**Homo sapiens DENND1A, DENN domain-containing protein 1A**

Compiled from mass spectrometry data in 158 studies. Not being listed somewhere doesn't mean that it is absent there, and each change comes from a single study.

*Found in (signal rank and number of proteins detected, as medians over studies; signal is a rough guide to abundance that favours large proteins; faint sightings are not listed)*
- naive B cells	no. 550 of 1800 (1 study)
- gastric cancer cell lines	no. 1400 of 7500 (1 study)
- B cells	no. 1600 of 4400 (2 studies, 350 to 2900)
- prefrontal cortex	no. 2400 of 8500 (1 study)
- kidney tubules	no. 1800 of 5000 (1 study)
- monocytes	no. 1600 of 3100 (2 studies, 750 to 2400)
- skeletal muscle	no. 2000 of 5100 (1 study)
- fibroblasts	no. 2500 of 7300 (1 study)
- fibroblasts (Homo sapiens with Murine respirovirus)	no. 2600 of 7300 (1 study)
- liver	no. 2500 of 6000 (4 studies, 450 to 3900)
- hepatocytes	no. 2400 of 5100 (1 study)
- A-498 cells	no. 3100 of 7400 (1 study)
- intermediate monocytes	no. 2300 of 4100 (1 study)
- A549-ACE2 cells (Homo sapiens with Severe acute respiratory syndrome coronavirus 2)	no. 3000 of 6300 (1 study)
- brain	no. 2700 of 5100 (1 study)
- NCI-H929 cells	no. 3500 of 8500 (1 study)
- substantia nigra	no. 2800 of 5200 (1 study)
- mesangial cells	no. 3200 of 6800 (1 study)
- entorhinal cortex	no. 2700 of 4800 (1 study)
- Caco-2 cells	no. 2800 of 5200 (1 study)
- A549-ACE2 cells	no. 3100 of 6300 (1 study)
- MM.1S cells	no. 3200 of 6800 (2 studies, 2300 to 4100)
- iPSC-derived microglia	no. 3200 of 6500 (1 study)
- HFFF2 cells	no. 3300 of 6700 (1 study)
- CA1 region of hippocampus	no. 3000 of 5300 (1 study)
- kidney tubulointerstitium	no. 3500 of 6800 (1 study)
- NCI-H1568 cells	no. 3600 of 7200 (1 study)
- colorectal cancer organoids	no. 3400 of 6200 (1 study)
- VCaP cells	no. 3600 of 7100 (1 study)
- MIA PaCa-2 cells	no. 3600 of 7000 (1 study)
- ovarian tumor	no. 3700 of 7300 (1 study)
- BT-474 cells	no. 3800 of 7700 (2 studies, 3400 to 4300)
- IMR-90 cells	no. 3800 of 7500 (1 study)
- hippocampus	no. 3100 of 5000 (2 studies, 2900 to 3400)
- foreskin fibroblasts	no. 4200 of 9000 (1 study)
- temporal cortex	no. 3300 of 5300 (1 study)
- peripheral blood leukemia cells	no. 3400 of 5800 (1 study)
- perirhinal cortex	no. 3200 of 4900 (1 study)
- KCNR cells	no. 4300 of 8700 (1 study)
- pancreatic neuroendocrine neoplasm	no. 3900 of 7000 (1 study)
- T2 cells	no. 3200 of 4700 (1 study)
- AML cells	no. 3800 of 6600 (1 study)
- MAST109 cells	no. 4400 of 8700 (1 study)
- blood neutrophils	no. 3300 of 5000 (1 study)
- cerebral cortex	no. 3700 of 6200 (2 studies, 3500 to 3900)
- RKO cells	no. 4000 of 7300 (1 study)
- osteosarcoma cells	no. 4000 of 7100 (1 study)
- HEK293T cells	no. 4300 of 8300 (4 studies, 2400 to 6300)
- colon organoids	no. 4100 of 7500 (1 study)
- KBM-7 cells	no. 4200 of 7500 (1 study)
- CD34+ hematopoietic stem/progenitor cells	no. 4000 of 7000 (1 study)
- Caco-2 cells (Homo sapiens with Severe acute respiratory syndrome coronavirus 2)	no. 3500 of 5200 (1 study)
- mesenchymal stem cells	no. 4000 of 6800 (1 study)
- embryonic stem cells	no. 4700 of 9300 (2 studies, 4000 to 5300)
- HCT116 cells	no. 4600 of 9000 (3 studies, 4300 to 7000)
- pleura	no. 3600 of 5500 (1 study)
- HepG2 cells	no. 4300 of 7800 (7 studies, 3100 to 5200)
- OCI-AML3 cells	no. 3800 of 6000 (1 study)
- SH-SY5Y cells	no. 4800 of 9400 (5 studies, 4500 to 5900)
- THP-1 cells	no. 3600 of 5300 (2 studies, 3100 to 4200)
- bone marrow mesenchymal stem cells	no. 4200 of 7100 (1 study)
- A2780 cells	no. 4300 of 7300 (1 study)
- synovial membrane	no. 4200 of 7000 (1 study)
- PSN1 cells	no. 4800 of 8900 (1 study)
- stem cell-derived cerebral organoids	no. 3800 of 5600 (1 study)
- Mast97 cells	no. 4800 of 8700 (1 study)
- cerebral organoids	no. 4500 of 7800 (1 study)
- hippocampal graft (Homo sapiens with Mus musculus)	no. 4500 of 7600 (1 study)
- RC-K8 cells	no. 4600 of 7800 (1 study)
- medulloblastoma	no. 4700 of 8200 (1 study)
- Jurkat cells	no. 4700 of 8100 (4 studies, 3800 to 5400)
- medulloblastoma tumor	no. 4800 of 8300 (1 study)
- HAP1 cells	no. 4700 of 7900 (2 studies, 3400 to 5900)
- colon goblet cells	no. 4300 of 6800 (1 study)
- RCC4 cells	no. 4200 of 6300 (1 study)
- differentiated neural progenitor cells	no. 4100 of 5900 (1 study)
- LS180 cells	no. 5600 of 11000 (1 study)
- U1 cells (Homo sapiens with Human immunodeficiency virus 1)	no. 4300 of 6400 (1 study)
- iPSC-derived retinal pigment epithelium	no. 4700 of 7600 (1 study)
- A375 cells	no. 5000 of 8500 (2 studies, 4900 to 5000)
- cortical organoids	no. 4200 of 6100 (1 study)
- U937 cells	no. 4400 of 6400 (1 study)
- white matter	no. 4500 of 6900 (1 study)
- iPSC-derived dopaminergic neurons	no. 5100 of 8800 (1 study)
- K562 cells	no. 4900 of 7900 (4 studies, 3600 to 5100)
- TEX cells	no. 4500 of 6800 (1 study)
- HMy2.C1R cells	no. 4800 of 7700 (1 study)
- leukemic stem/progenitor cells	no. 4900 of 7800 (1 study)
- LS1034 cells	no. 4900 of 7900 (1 study)
- colorectal tumor	no. 5500 of 10000 (1 study)
- giant cell tumor of bone cells	no. 4700 of 7000 (1 study)
- NALM-6 cells	no. 5100 of 8100 (1 study)
- A549 cells	no. 5300 of 8600 (4 studies, 3500 to 6000)
- induced pluripotent stem cells	no. 5400 of 8800 (4 studies, 5000 to 6300)
- lymphoma cell lines	no. 5500 of 9100 (1 study)
- prostate cancer organoids	no. 4900 of 7100 (1 study)
- MDA-MB-231 cells	no. 5600 of 9500 (2 studies, 5200 to 6000)
- osteoblasts	no. 4900 of 7100 (1 study)
- OPM-2 cells	no. 5200 of 8100 (1 study)
- MCF7 and T47D cells	no. 5000 of 7400 (1 study)
- Huh7 cells	no. 5800 of 9800 (3 studies, 4000 to 5900)
- JJN-3 cells	no. 5500 of 8400 (1 study)
- iPSC-derived astrocytes (Homo sapiens with JC polyomavirus)	no. 5300 of 7600 (1 study)
- MDA-MB-468 cells	no. 6300 of 11000 (1 study)
- lentoid bodies	no. 5700 of 8700 (1 study)
- HEK293 cells	no. 5800 of 8900 (4 studies, 4300 to 7500)
- HEK293 Flp-In cells	no. 5700 of 8400 (1 study)
- LP-1 cells	no. 5600 of 8100 (1 study)
- ARPE-19 cells	no. 5700 of 8300 (1 study)
- NCI-H660 cells	no. 6100 of 9500 (1 study)
- embryoid bodies	no. 6400 of 9500 (1 study)
- 1321N1 cells	no. 7200 of 11000 (1 study)
- Merkel cell carcinoma xenograft tumor (Homo sapiens with Mus musculus)	no. 7100 of 11000 (1 study)
- SK-MEL-28 cells	no. 7500 of 11000 (1 study)

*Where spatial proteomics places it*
- actin cytoskeleton, cytosol	HEK293 cells

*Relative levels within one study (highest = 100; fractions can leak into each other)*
- HCC1419 cells 100, MCF7 cells 72, HCC1143 cells 70, SUM149PT cells 64, down to HCC38 cells 49
- NOMO-1 cells 100, MOLM-16 cells 52, K562 cells 44

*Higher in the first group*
- human HCC827 lung adenocarcinoma cells; gefitinib-resistant HCC827/GR vs parental HCC827: 1.7× (n=3)
- human HT-1080 fibrosarcoma cells; elesclomol with CuCl2 vs vehicle (DMSO): 3× (n=3)
- induced hepatocytes differentiated from human iPSCs in culture vs human induced pluripotent stem cells; induced hepatocytes vs iPSCs, both control: quantified only in iHep control (n=5)
- H9 human embryonic stem cells differentiating into induced neurons by NGN2 induction; day 12 vs day 0 of neuronal differentiation: 1.3× (n=2)
- human iPSC-derived cells carrying doxycycline-inducible NGN2, cultured feeder-free; day 7 of neuronal induction vs undifferentiated iPSCs: 1.6× (n=3)
- human induced pluripotent stem cells 201B7 vs human dermal fibroblasts HDF1388 in culture; iPSC 201B7 vs parental dermal fibroblasts: 8.3× (n=3)
- human jejunal enteroids derived from adult stem cells; apical-out suspension culture vs Matrigel culture, both in differentiation medium for 6 days: 17× (n=4)
- human SH-SY5Y neuroblastoma cells; differentiated vs undifferentiated, wild type: quantified only in Diff WT (n=3)

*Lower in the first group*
- BRAF-inhibitor-resistant human A375R melanoma cells selected with PLX4032 vs human A375 melanoma cells; BRAF-inhibitor-resistant A375R vs parental A375, both DMSO-treated: quantified only in A375 DMSO (n=4)
- human A549-ACE2 cells; tubercidin vs DMSO, SARS-CoV-2 infected: quantified only in SARS-CoV-2 DMSO (n=4)
- human ASC/TERT1 adipose-derived mesenchymal stem cells carrying an empty vector; osteogenic induction for 14 days vs growth medium (day 0), mock control cells: 1.9× (n=3)
- human BT474 breast cancer cells; 20 µM E2 vs untreated: 1.8× (n=4)
- human HCT116 colorectal cancer cells; BRG1 knockout after 8 months vs early time point: 1.5× (n=2)
- human HEK293T cells; MG132 vs DMSO in complete medium: 1.9× (n=4)
- human HEK293T cells; MG132 vs DMSO in cysteine-free medium: 3.3× (n=4)
- proliferative early-passage human IMR90 lung fibroblasts; DMAG-17 (3 days) vs untreated: 1.6× (n=3)
- human KOLF2.1J iPSCs differentiated into neurons in culture; day 3 of neuronal differentiation vs undifferentiated iPSCs: 1.9× (n=5)
- human KOLF2.1J iPSCs differentiated into neurons in culture; day 7 of neuronal differentiation vs undifferentiated iPSCs: 1.6× (n=5)
- human Ff-I01 iPSCs differentiated into hepatocyte-like cells in 2D culture; day 4 of differentiation vs day 0 iPSCs: 1.8× (n=2)
- human Ff-I01 iPSCs differentiated into hepatocyte-like cells in 2D culture; day 7 of differentiation vs day 0 iPSCs: 2.9× (n=3)
- human Ff-I01 iPSCs differentiated into hepatocyte-like cells in 2D culture; day 9 of differentiation vs day 0 iPSCs: 2.4× (n=3)
- human Ff-I01 iPSCs differentiated into hepatocyte-like cells in 2D culture; day 11 of differentiation vs day 0 iPSCs: 1.4× (n=3)
- human Ff-I01 iPSCs differentiated into hepatocyte-like cells in 2D culture; day 17 of differentiation vs day 0 iPSCs: 1.9× (n=2)
- human LNCaP cells; compound T (48 h) vs DMSO: 1.7× (n=3)
- human ReNcell neural stem cells differentiated into neurons; day 18 vs day 0 of neuronal induction, 3D culture: 2.1× (n=2)
- human induced pluripotent stem cell-derived retinal pigment epithelium monolayers; 12 h after enzymatic dissociation vs undissociated monolayer: 1.3× (n=3)
- human induced pluripotent stem cell-derived retinal pigment epithelium monolayers; 48 h after enzymatic dissociation vs undissociated monolayer: 1.6× (n=3)
- tissue-engineered human veins; reconditioning with whole blood vs decellularized: 1.4× (n=15)

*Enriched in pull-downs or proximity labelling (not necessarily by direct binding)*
- anti-HA pull-downs from human A549 cells expressing HA-tagged viral proteins; HA-SARS-CoV ORF9b pull-down vs control pull-down: quantified only in SARS ORF9b (n=4)
- anti-AAK1 immunoprecipitates from human hTERT RPE1 cells; anti-AAK1 IP from wild-type vs AAK1 knockout cells: 5.4× (n=4)

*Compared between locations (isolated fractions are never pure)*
- Homo sapiens A549 cells; late vs early endosomes, infected without amphotericin B: 1.5× lower (n=3)
- Homo sapiens foreskin fibroblasts; nuclear vs cytoplasmic fraction, mock-infected: 2.8× higher (n=3)
- Homo sapiens; PC3 vs 22RV1 cells, both vehicle controls in full medium: 16× lower (n=2)

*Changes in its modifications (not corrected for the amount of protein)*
- S473 phosphorylation (Q8TEH3): human BL-2 Burkitt lymphoma cells; 30 min anti-IgM stimulation vs unstimulated, both with DMSO solvent: 1.6× lower (n=2)
- S473 phosphorylation (Q8TEH3): human BT-474 cells; 10% serum (10 min) vs untreated: 48× lower (n=4)
- S473 phosphorylation (Q8TEH3): human cardiac myocytes (HCM) in culture; 10% serum (10 min) vs untreated: 2.3× lower (n=4)
- S473 phosphorylation (Q8TEH3): human DLD-1 cells; 10% serum (10 min) vs untreated: 160× lower (n=4)
- S473 phosphorylation (Q8TEH3): human MIA PaCa-2 cells; 10% serum (10 min) vs untreated: 10× lower (n=4)
- S473 phosphorylation (Q8TEH3): human RPE-1 retinal pigment epithelial cells; DYRK1A(WT)-SFB overexpression vs parental: 1.6× lower (n=4)
- S473 phosphorylation (Q8TEH3): human RPE-1 retinal pigment epithelial cells; kinase-dead DYRK1A(K188R)-SFB vs wild-type DYRK1A-SFB overexpression: 1.4× higher (n=4)
- S473 phosphorylation (Q8TEH3): human pluripotent stem cells differentiating into cerebral organoids; 4 days vs 0 min of differentiation: 1.3× lower (n=4)
- S520 phosphorylation (Q8TEH3): human BL-2 Burkitt lymphoma cells; 30 min anti-IgM stimulation vs unstimulated, both with DMSO solvent: 1.7× higher (n=2)
- S520 phosphorylation (Q8TEH3): human BT-474 cells; 10% serum (10 min) vs untreated: 5.1× higher (n=4)
- S520 phosphorylation (Q8TEH3): human cardiac myocytes (HCM) in culture; 10% serum (10 min) vs untreated: 2.2× higher (n=4)
- S520 phosphorylation (Q8TEH3): human HaCaT cells; 10% serum (10 min) vs untreated: 18× higher (n=4)
- S520 phosphorylation (Q8TEH3): human hepatocellular carcinoma cells, phosphopeptide-enriched; glucagon vs vehicle: 3.6× higher (n=4)
- S520 phosphorylation (Q8TEH3): human foreskin fibroblast HFF-1 cells; monkeypox virus infection (24 h) vs mock: 2.3× higher (n=5)
- S520 phosphorylation (Q8TEH3): differentiated human SGBS adipocytes at day 12; 2 µM rosiglitazone vs solvent control: 1.5× higher (n=4)
- S520 phosphorylation (Q8TEH3): differentiated human SGBS adipocytes at day 12 vs human SGBS preadipocytes; differentiated adipocytes (solvent) vs preadipocytes: 3.3× lower (n=4)
- S523 phosphorylation (Q8TEH3): human cardiac myocytes (HCM) in culture; 10% serum (10 min) vs untreated: 4.8× lower (n=4)
- S523 phosphorylation (Q8TEH3): human DLD-1 cells; 10% serum (10 min) vs untreated: 7.7× lower (n=4)
- S523 phosphorylation (Q8TEH3): human HaCaT cells; 10% serum (10 min) vs untreated: 3.6× lower (n=4)
- S523 phosphorylation (Q8TEH3): human foreskin fibroblast HFF-1 cells; monkeypox virus infection (12 h) vs mock: 2× higher (n=5)
- S523 phosphorylation (Q8TEH3): human foreskin fibroblast HFF-1 cells; monkeypox virus infection (24 h) vs mock: 2.3× higher (n=5)
- S523 phosphorylation (Q8TEH3): human MIA PaCa-2 cells; 10% serum (10 min) vs untreated: 2× lower (n=4)
- S523 phosphorylation (Q8TEH3): human ML-1 cells; 10% serum (10 min) vs untreated: 4.6× lower (n=4)
- S523 phosphorylation (Q8TEH3): differentiated human SGBS adipocytes at day 12; 2 µM rosiglitazone vs solvent control: 2× lower (n=4)
- S523 phosphorylation (Q8TEH3): differentiated human SGBS adipocytes at day 12 vs human SGBS preadipocytes; differentiated adipocytes (solvent) vs preadipocytes: 2.1× higher (n=4)
- S536 phosphorylation (Q8TEH3): human BL-2 Burkitt lymphoma cells; 30 min anti-IgM stimulation vs unstimulated, both with DMSO solvent: 1.9× higher (n=2)
- S536 phosphorylation (Q8TEH3): human foreskin fibroblast HFF-1 cells; monkeypox virus infection (24 h) vs mock: quantified only in MPXV 24 h (n=5)
- S536 and/or S546 phosphorylation (Q8TEH3): human iPSC-derived alveolar epithelial type 2 cells carrying doxycycline-inducible KRAS G12D; doxycycline-induced KRAS G12D vs vehicle: 1.5× higher (n=4)
- S536 and/or S546 phosphorylation (Q8TEH3): human OVCAR-8 ovarian cancer cells; brigatinib (2.5 µM, 24 h) vs untreated: 1.5× lower (n=3)
- S538 phosphorylation (Q8TEH3): human OVCAR-8 ovarian cancer cells; brigatinib (2.5 µM, 1 h) vs untreated: 2× lower (n=3)
- S538 phosphorylation (Q8TEH3): human OVCAR-8 ovarian cancer cells; brigatinib (2.5 µM, 24 h) vs untreated: 2.8× lower (n=3)
- S546 phosphorylation (Q8TEH3): human BL-2 Burkitt lymphoma cells; 30 min anti-IgM stimulation vs unstimulated, both with DMSO solvent: 1.7× higher (n=2)
- S546 phosphorylation (Q8TEH3): human RPE-1 retinal pigment epithelial cells; DYRK1A(WT)-SFB overexpression vs parental: 1.7× lower (n=4)
- S546 phosphorylation (Q8TEH3): human RPE-1 retinal pigment epithelial cells; kinase-dead DYRK1A(K188R)-SFB vs wild-type DYRK1A-SFB overexpression: 1.4× higher (n=4)
- S592 phosphorylation (Q8TEH3): human 59M ovarian cancer cells; CT45 siRNA vs control siRNA, untreated: 2.1× lower (n=4)
- S592 phosphorylation (Q8TEH3): human PANC-1 pancreatic carcinoma cells; vvDD-IL2 vaccinia virus infection vs mock: 1.4× lower (n=4)
- S592 phosphorylation (Q8TEH3): differentiated human SGBS adipocytes at day 12; 2 µM rosiglitazone vs solvent control: 1.8× lower (n=4)
- S592 phosphorylation (Q8TEH3): differentiated human SGBS adipocytes at day 12 vs human SGBS preadipocytes; differentiated adipocytes (solvent) vs preadipocytes: 1.8× higher (n=4)
- S592 phosphorylation (Q8TEH3): human SW837 colorectal cancer cells; MRTX1257 (72 h) vs DMSO: 2.3× lower (n=4)
- S619 phosphorylation (Q8TEH3): human BL-2 Burkitt lymphoma cells; 30 min anti-IgM stimulation vs unstimulated, both with DMSO solvent: 1.8× higher (n=2)
- S986 phosphorylation (Q8TEH3): human BL-2 Burkitt lymphoma cells; 30 min anti-IgM stimulation vs unstimulated, both with DMSO solvent: 2.2× higher (n=2)
- S988 phosphorylation (Q8TEH3): human MIA PaCa-2 cells; 10% serum (10 min) vs untreated: 2.1× higher (n=4)
- T519 phosphorylation (Q8TEH3): human BT-474 cells; 10% serum (10 min) vs untreated: 1.7× higher (n=4)
- T691 phosphorylation (Q8TEH3): human BT-474 cells; 10% serum (10 min) vs untreated: 11× higher (n=4)
- T691 phosphorylation (Q8TEH3): human HepG2 cells; 10% serum (10 min) vs untreated: 2.9× higher (n=4)
- T707 phosphorylation (Q8TEH3): human cardiac myocytes (HCM) in culture; 10% serum (10 min) vs untreated: 2× lower (n=4)
- T707 phosphorylation (Q8TEH3): human HaCaT cells; 10% serum (10 min) vs untreated: 1.9× lower (n=4)
- T707 phosphorylation (Q8TEH3): human RPE-1 retinal pigment epithelial cells; DYRK1A(WT)-SFB overexpression vs parental: 1.7× higher (n=4)
- T707 phosphorylation (Q8TEH3): human RPE-1 retinal pigment epithelial cells; kinase-dead DYRK1A(K188R)-SFB vs wild-type DYRK1A-SFB overexpression: 2.1× lower (n=4)
- T707 phosphorylation (Q8TEH3): human skin-derived mast cells cultured from skin; SCF (8 min) vs untreated: 1.6× lower (n=3)
- T707 phosphorylation (Q8TEH3): human skin-derived mast cells cultured from skin; SCF (30 min) vs untreated: 1.8× lower (n=3)
- T707 phosphorylation (Q8TEH3): human skin-derived mast cells cultured from foreskin tissue; SCF (8 min) vs untreated: 1.6× lower (n=3)
- T707 phosphorylation (Q8TEH3): human skin-derived mast cells cultured from foreskin tissue; SCF (30 min) vs untreated: 1.8× lower (n=3)
- T923 phosphorylation (Q8TEH3): human BL-2 Burkitt lymphoma cells; 30 min anti-IgM stimulation vs unstimulated, both with DMSO solvent: 4.8× higher (n=2)
- T923 phosphorylation (Q8TEH3): human D425 medulloblastoma cells; Prostetin (250 nM, 1 h) vs DMSO, both stimulated with bFGF: 2.1× lower (n=3)
- T923 phosphorylation (Q8TEH3): human pluripotent stem cells differentiating into cerebral organoids; 4 days vs 0 min of differentiation: 1.6× lower (n=4)
- T923 phosphorylation (Q8TEH3): human pluripotent stem cells differentiating into cerebral organoids; 8 days vs 0 min of differentiation: 1.5× lower (n=4)